4-Amino-3-hydroxybutyric acid

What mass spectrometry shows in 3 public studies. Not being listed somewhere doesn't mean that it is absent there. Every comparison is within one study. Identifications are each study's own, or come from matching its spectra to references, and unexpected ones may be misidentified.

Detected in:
  latex (Hevea brasiliensis): 1 study
  cecal contents (Mus musculus): 1 study
  cecal contents (microbial community with Mus musculus): 1 study